# Polar metabolites in cecal contents of high-fat-fed 129S1 mice

Cecal contents were collected from male 129S1 mice, a strain resistant to diet-induced obesity, after twelve weeks on a 60% fat diet. The cecum hosts dense bacterial fermentation. Water homogenates were profiled for polar metabolites by hydrophilic-interaction liquid chromatography and mass spectrometry in negative ion mode.

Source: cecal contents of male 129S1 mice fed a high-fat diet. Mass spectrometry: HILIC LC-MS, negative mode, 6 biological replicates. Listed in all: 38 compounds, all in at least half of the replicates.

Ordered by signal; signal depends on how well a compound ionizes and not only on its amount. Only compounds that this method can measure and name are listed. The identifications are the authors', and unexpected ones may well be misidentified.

- Lactic acid
- 3-Methyl-2-oxovaleric acid or 4-Methyl-2-oxovaleric acid
- Hydroxybutyric acid or Hydroxyisobutyric acid
- Uracil
- Erythronic acid or Threonic acid
- 2-Oxoisovaleric acid
- 2-Oxoglutaric acid
- 2-Hydroxyglutaric acid
- Taurodeoxycholic acid or Taurochenodeoxycholic acid
- Sucrose or Lactose or Trehalose
- Citric acid or Isocitric acid
- Ethyl glucuronide
- Adipic acid or Methylglutaric acid
- Hexose
- Pseudouridine
- Cytidine
- Quinolinic acid
- Sorbitol
- Aspartic acid
- Uridine
- Glyceric acid
- Homovanillic acid
- Inositol
- Adenine
- Fumaric acid or Maleic acid
- Pantothenic acid
- Succinic acid
- Adonitol or Arabitol
- N-Acetylglutamic acid
- 2-Hydroxy-3-methylvaleric acid or Hydroxyisocaproic acid
- Thymine
- 4-Hydroxybenzaldehyde
- Glutamic acid
- Indolelactic acid
- Sebacic acid
- 2-Aminobutyric acid
- Suberic acid
- Malonic acid

Lactate leads the list, followed by the branched-chain keto acids, hydroxybutyrate and uracil. Several entries are unresolved isomer groups.